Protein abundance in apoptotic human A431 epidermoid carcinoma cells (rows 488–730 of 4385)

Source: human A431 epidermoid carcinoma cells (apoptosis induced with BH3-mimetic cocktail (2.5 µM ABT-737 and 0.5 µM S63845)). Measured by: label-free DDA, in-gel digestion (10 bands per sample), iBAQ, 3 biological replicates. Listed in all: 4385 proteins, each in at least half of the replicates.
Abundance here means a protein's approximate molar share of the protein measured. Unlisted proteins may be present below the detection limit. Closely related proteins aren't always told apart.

BOLA2 (BolA-like protein 2): 0.034%; EIF3C/EIF3CL (Eukaryotic translation initiation factor 3 subunit C): 0.034%; CANX (Calnexin): 0.034%; EGFR (Epidermal growth factor receptor): 0.034%; VPS35 (Vacuolar protein sorting-associated protein 35): 0.034%; CKMT1A (Creatine kinase U-type, mitochondrial): 0.034%; SOD2 (Superoxide dismutase [Mn], mitochondrial): 0.033%; LRRC59 (Leucine-rich repeat-containing protein 59): 0.033%; PSMB4 (Proteasome subunit beta type-4): 0.033%; GMPS (GMP synthase [glutamine-hydrolyzing]): 0.033%; COX5B (Cytochrome c oxidase subunit 5B, mitochondrial): 0.033%; ERP29 (Endoplasmic reticulum resident protein 29): 0.033%; G6PD (Glucose-6-phosphate 1-dehydrogenase): 0.033%; SNRPN/SNRPB (Small nuclear ribonucleoprotein-associated protein N): 0.033%; PSMD2 (26S proteasome non-ATPase regulatory subunit 2): 0.033%; B2M (Beta-2-microglobulin): 0.032%; DYNLL1 (Dynein light chain 1, cytoplasmic): 0.032%; SLC25A6 (ADP/ATP translocase 3): 0.032%; KHDRBS1 (KH domain-containing, RNA-binding, signal transduction-associated protein 1): 0.032%; NSFL1C (NSFL1 cofactor p47): 0.032%; FKBP2 (Peptidyl-prolyl cis-trans isomerase FKBP2): 0.032%; H2AC6/H2AC25/H2AC4 (Histone H2A type 1-C): 0.032%; COPZ1 (Coatomer subunit zeta-1): 0.032%.
CYRIB (CYFIP-related Rac1 interactor B): 0.032%; SRI (Sorcin): 0.032%; TMEM109 (Voltage-gated monoatomic cation channel TMEM109): 0.032%; LGALS7 (Galectin-7): 0.031%; EPRS1 (Bifunctional glutamate/proline--tRNA ligase): 0.031%; HNRNPF (Heterogeneous nuclear ribonucleoprotein F): 0.031%; ADIRF (Adipogenesis regulatory factor): 0.031%; SRP9 (Signal recognition particle 9 kDa protein): 0.031%; DDOST (Dolichyl-diphosphooligosaccharide--protein glycosyltransferase 48 kDa subunit): 0.031%; API5 (Apoptosis inhibitor 5): 0.031%; ATP2A2 (Sarcoplasmic/endoplasmic reticulum calcium ATPase 2): 0.031%; ERP44 (Endoplasmic reticulum resident protein 44): 0.031%; TRAP1 (Heat shock protein 75 kDa, mitochondrial): 0.031%; HSP90AB2P (Putative heat shock protein HSP 90-beta 2): 0.031%; ETHE1 (Persulfide dioxygenase ETHE1, mitochondrial): 0.031%; ATP5F1D (ATP synthase F(1) complex subunit delta, mitochondrial): 0.03%; PSMA2 (Proteasome subunit alpha type-2): 0.03%; EIF1AX/EIF1AY (Eukaryotic translation initiation factor 1A, X-chromosomal): 0.03%; PRMT1 (Protein arginine N-methyltransferase 1): 0.03%; CALML5 (Calmodulin-like protein 5): 0.03%; FASN (Fatty acid synthase): 0.03%; GSN (Gelsolin): 0.03%; STRAP (Serine-threonine kinase receptor-associated protein): 0.03%.
TRMT112 (Multifunctional methyltransferase subunit TRM112-like protein): 0.03%; BUB3 (Mitotic checkpoint protein BUB3): 0.03%; PGD (6-phosphogluconate dehydrogenase, decarboxylating): 0.029%; PDHA1 (Pyruvate dehydrogenase E1 component subunit alpha, somatic form, mitochondrial): 0.029%; NAMPT (Nicotinamide phosphoribosyltransferase): 0.029%; PCMT1 (Protein-L-isoaspartate(D-aspartate) O-methyltransferase): 0.029%; H1-10 (Histone H1.10): 0.029%; RPL18A (Large ribosomal subunit protein eL20): 0.029%; ANXA7 (Annexin A7): 0.029%; LMNB1 (Lamin-B1): 0.029%; SEPTIN7 (Septin-7): 0.029%; EIF4A3 (Eukaryotic initiation factor 4A-III): 0.029%; COX5A (Cytochrome c oxidase subunit 5A, mitochondrial): 0.028%; DAD1 (Dolichyl-diphosphooligosaccharide--protein glycosyltransferase subunit DAD1): 0.028%; CNDP2 (Cytosolic non-specific dipeptidase): 0.028%; SFXN1 (Sideroflexin-1): 0.028%; VAMP3 (Vesicle-associated membrane protein 3): 0.028%; GART (Trifunctional purine biosynthetic protein adenosine-3): 0.028%; PCBP2 (Poly(rC)-binding protein 2): 0.028%; GPD2 (Glycerol-3-phosphate dehydrogenase, mitochondrial): 0.028%; ARHGAP1 (Rho GTPase-activating protein 1): 0.028%; PSMD13 (26S proteasome non-ATPase regulatory subunit 13): 0.028%; DSTN (Destrin): 0.028%.
PSMD7 (26S proteasome non-ATPase regulatory subunit 7): 0.028%; ADSS2 (Adenylosuccinate synthetase isozyme 2): 0.027%; TMED9 (Transmembrane emp24 domain-containing protein 9): 0.027%; ILF3 (Interleukin enhancer-binding factor 3): 0.027%; RPL37A (Large ribosomal subunit protein eL43): 0.027%; NAP1L1 (Nucleosome assembly protein 1-like 1): 0.027%; EFTUD2 (116 kDa U5 small nuclear ribonucleoprotein component): 0.027%; S100A8 (Protein S100-A8): 0.027%; MT-CO2 (Cytochrome c oxidase subunit 2): 0.027%; NEDD8 (Ubiquitin-like protein NEDD8): 0.027%; OAT (Ornithine aminotransferase, mitochondrial): 0.027%; EIF2A (Eukaryotic translation initiation factor 2A): 0.027%; PTGES (Prostaglandin E synthase): 0.027%; PRPF19 (Pre-mRNA-processing factor 19): 0.027%; HNRNPR (Heterogeneous nuclear ribonucleoprotein R): 0.027%; CALML3 (Calmodulin-like protein 3): 0.027%; PSMB3 (Proteasome subunit beta type-3): 0.027%; COPB2 (Coatomer subunit beta'): 0.027%; LRPPRC (Leucine-rich PPR motif-containing protein, mitochondrial): 0.027%; TTLL12 (Tubulin--tyrosine ligase-like protein 12): 0.026%; PSMC2 (26S proteasome regulatory subunit 7): 0.026%; VAPA (Vesicle-associated membrane protein-associated protein A): 0.026%; EHD2 (EH domain-containing protein 2): 0.026%.
C1QBP (Complement component 1 Q subcomponent-binding protein, mitochondrial): 0.026%; GFPT1 (Glutamine--fructose-6-phosphate aminotransferase [isomerizing] 1): 0.026%; SORD (Sorbitol dehydrogenase): 0.026%; RCC2 (Protein RCC2): 0.026%; LMAN2 (Vesicular integral-membrane protein VIP36): 0.026%; SRSF2 (Serine/arginine-rich splicing factor 2): 0.026%; ANP32E (Acidic leucine-rich nuclear phosphoprotein 32 family member E): 0.026%; GRHPR (Glyoxylate reductase/hydroxypyruvate reductase): 0.026%; PSMC1 (26S proteasome regulatory subunit 4): 0.026%; DHX15 (ATP-dependent RNA helicase DHX15): 0.026%; STMN1 (Stathmin): 0.026%; DNAJC9 (DnaJ homolog subfamily C member 9): 0.026%; CDK1 (Cyclin-dependent kinase 1): 0.026%; EIF3E (Eukaryotic translation initiation factor 3 subunit E): 0.026%; MTAP (S-methyl-5'-thioadenosine phosphorylase): 0.026%; HEBP2 (Heme-binding protein 2): 0.026%; MAP2K1 (Dual specificity mitogen-activated protein kinase kinase 1): 0.025%; PRXL2A (Peroxiredoxin-like 2A): 0.025%; BAX (Apoptosis regulator BAX): 0.025%; PSMD11 (26S proteasome non-ATPase regulatory subunit 11): 0.025%; SNCG (Gamma-synuclein): 0.025%; EIF3I (Eukaryotic translation initiation factor 3 subunit I): 0.025%; CNPY2 (Protein canopy homolog 2): 0.025%.
UBE2M (NEDD8-conjugating enzyme Ubc12): 0.025%; PSMB1 (Proteasome subunit beta type-1): 0.025%; LSM6 (U6 snRNA-associated Sm-like protein LSm6): 0.025%; SF3B3 (Splicing factor 3B subunit 3): 0.025%; EIF1 (Eukaryotic translation initiation factor 1): 0.025%; TLN1 (Talin-1): 0.025%; SUMF2 (Inactive C-alpha-formylglycine-generating enzyme 2): 0.025%; RCN1 (Reticulocalbin-1): 0.025%; GNB1 (Guanine nucleotide-binding protein G(I)/G(S)/G(T) subunit beta-1): 0.024%; HPRT1 (Hypoxanthine-guanine phosphoribosyltransferase): 0.024%; WASHC3 (WASH complex subunit 3): 0.024%; HLA-B (HLA class I histocompatibility antigen, B alpha chain): 0.024%; ITGB1 (Integrin beta-1): 0.024%; G3BP1 (Ras GTPase-activating protein-binding protein 1): 0.024%; CMPK1 (UMP-CMP kinase): 0.024%; TOMM34 (Mitochondrial import receptor subunit TOM34): 0.024%; DDX3X/DDX3Y (ATP-dependent RNA helicase DDX3X): 0.024%; RAB10 (Ras-related protein Rab-10): 0.024%; CRIP1 (Cysteine-rich protein 1): 0.024%; SOD1 (Superoxide dismutase [Cu-Zn]): 0.024%; ADK (Adenosine kinase): 0.024%; ATAD3A (ATPase family AAA domain-containing protein 3A): 0.024%; SQOR (Sulfide:quinone oxidoreductase, mitochondrial): 0.024%.
SEC22B (Vesicle-trafficking protein SEC22b): 0.024%; PAFAH1B2 (Platelet-activating factor acetylhydrolase IB subunit alpha2): 0.024%; PDCD6IP (Programmed cell death 6-interacting protein): 0.024%; IDH1 (Isocitrate dehydrogenase [NADP] cytoplasmic): 0.024%; RIDA (2-iminobutanoate/2-iminopropanoate deaminase): 0.024%; ESD (S-formylglutathione hydrolase): 0.024%; BSG (Basigin): 0.024%; CD9 (CD9 antigen): 0.024%; TFG (Protein TFG): 0.024%; NPEPPS (Puromycin-sensitive aminopeptidase): 0.024%; ARPC2 (Actin-related protein 2/3 complex subunit 2): 0.024%; AKR1B1 (Aldo-keto reductase family 1 member B1): 0.024%; IARS1 (Isoleucine--tRNA ligase, cytoplasmic): 0.024%; MACROH2A1 (Core histone macro-H2A.1): 0.023%; CYC1 (Cytochrome c1, heme protein, mitochondrial): 0.023%; ABCE1 (ATP-binding cassette sub-family E member 1): 0.023%; RTCB (RNA-splicing ligase RtcB homolog): 0.023%; DNAJC19 (Mitochondrial import inner membrane translocase subunit TIM14): 0.023%; SERPINB6 (Serpin B6): 0.023%; PDHB (Pyruvate dehydrogenase E1 component subunit beta, mitochondrial): 0.023%; PDXK (Pyridoxal kinase): 0.023%; SMS (Spermine synthase): 0.023%; PPP2CA (Serine/threonine-protein phosphatase 2A catalytic subunit alpha isoform): 0.023%.
XPO1 (Exportin-1): 0.023%; FAM162A (Protein FAM162A): 0.023%; IPO7 (Importin-7): 0.023%; DNAJC8 (DnaJ homolog subfamily C member 8): 0.023%; EIF3D (Eukaryotic translation initiation factor 3 subunit D): 0.023%; SBDS (Ribosome maturation protein SBDS): 0.023%; SCP2 (Sterol carrier protein 2): 0.023%; PIR (Pirin): 0.023%; LMNB2 (Lamin-B2): 0.023%; DAZAP1 (DAZ-associated protein 1): 0.023%; DNPH1 (5-hydroxymethyl-dUMP N-hydrolase): 0.022%; NASP (Nuclear autoantigenic sperm protein): 0.022%; RBMX (RNA-binding motif protein, X chromosome): 0.022%; COA3 (Cytochrome c oxidase assembly factor 3 homolog, mitochondrial): 0.022%; TOMM20 (Mitochondrial import receptor subunit TOM20 homolog): 0.022%; MARCKS (Myristoylated alanine-rich C-kinase substrate): 0.022%; MGST3 (Glutathione S-transferase 3, mitochondrial): 0.022%; ATP1B1 (Sodium/potassium-transporting ATPase subunit beta-1): 0.022%; SNX3 (Sorting nexin-3): 0.022%; ADH5 (Alcohol dehydrogenase class-3): 0.022%; PGM1 (Phosphoglucomutase-1): 0.022%; PNP (Purine nucleoside phosphorylase): 0.022%; SAR1A (Small COPII coat GTPase SAR1A): 0.022%.
RAP1B/RAP1BL (Ras-related protein Rap-1b): 0.022%; VTA1 (Vacuolar protein sorting-associated protein VTA1 homolog): 0.022%; VPS26A (Vacuolar protein sorting-associated protein 26A): 0.022%; CAVIN1 (Caveolae-associated protein 1): 0.022%; DDX5 (Probable ATP-dependent RNA helicase DDX5): 0.022%; PSAP (Prosaposin): 0.022%; RPRD1B (Regulation of nuclear pre-mRNA domain-containing protein 1B): 0.022%; CHCHD3 (MICOS complex subunit MIC19): 0.022%; FEN1 (Flap endonuclease 1): 0.022%; PSMD1 (26S proteasome non-ATPase regulatory subunit 1): 0.022%; CAND1 (Cullin-associated NEDD8-dissociated protein 1): 0.022%; ATP5MJ (ATP synthase F(0) complex subunit j, mitochondrial): 0.022%; RAB2A (Ras-related protein Rab-2A): 0.021%; DYNC1H1 (Cytoplasmic dynein 1 heavy chain 1): 0.021%; EIF3M (Eukaryotic translation initiation factor 3 subunit M): 0.021%; SURF4 (Surfeit locus protein 4): 0.021%; VPS29 (Vacuolar protein sorting-associated protein 29): 0.021%; IER3IP1 (Immediate early response 3-interacting protein 1): 0.021%; SPTAN1 (Spectrin alpha chain, non-erythrocytic 1): 0.021%; TSPO (Translocator protein): 0.021%; MIX23 (Protein MIX23): 0.021%; FUS (RNA-binding protein FUS): 0.021%; RTRAF (RNA transcription, translation and transport factor protein): 0.021%.
BZW1 (eIF5-mimic protein 2): 0.021%; COPG1 (Coatomer subunit gamma-1): 0.021%; MYO1B (Unconventional myosin-Ib): 0.021%; GNAI3 (Guanine nucleotide-binding protein G(i) subunit alpha-3): 0.021%; HNRNPA0 (Heterogeneous nuclear ribonucleoprotein A0): 0.021%; SEPTIN11 (Septin-11): 0.02%; PSMD3 (26S proteasome non-ATPase regulatory subunit 3): 0.02%; SSR4 (Translocon-associated protein subunit delta): 0.02%; SPTBN1 (Spectrin beta chain, non-erythrocytic 1): 0.02%; TUBA4A (Tubulin alpha-4A chain): 0.02%; SNRPA (U1 small nuclear ribonucleoprotein A): 0.02%; MTCH2 (Mitochondrial carrier homolog 2): 0.02%; CTH (Cystathionine gamma-lyase): 0.02%; TOMM7 (Mitochondrial import receptor subunit TOM7 homolog): 0.02%; VDAC3 (Non-selective voltage-gated ion channel VDAC3): 0.02%; TES (Testin): 0.02%; EHD1 (EH domain-containing protein 1): 0.02%; SMAP (Small acidic protein): 0.02%; BTF3 (Transcription factor BTF3): 0.02%; SERPINB1 (Leukocyte elastase inhibitor): 0.02%; AK3 (GTP:AMP phosphotransferase AK3, mitochondrial): 0.02%; SSRP1 (FACT complex subunit SSRP1): 0.02%; HSD17B12 (Very-long-chain 3-oxoacyl-CoA reductase): 0.02%.
TXNDC12 (Thioredoxin domain-containing protein 12): 0.02%; ARPC5 (Actin-related protein 2/3 complex subunit 5): 0.02%; SF3A3 (Splicing factor 3A subunit 3): 0.02%; EDF1 (Endothelial differentiation-related factor 1): 0.02%; SLC25A1 (Tricarboxylate transport protein, mitochondrial): 0.02%; DCD (Dermcidin): 0.02%; PLEC (Plectin): 0.02%; MYOF (Myoferlin): 0.019%; SSR1 (Translocon-associated protein subunit alpha): 0.019%; USP14 (Ubiquitin carboxyl-terminal hydrolase 14): 0.019%; ERLIN2 (Erlin-2): 0.019%; PUF60 (Poly(U)-binding-splicing factor PUF60): 0.019%; HNRNPH3 (Heterogeneous nuclear ribonucleoprotein H3): 0.019%.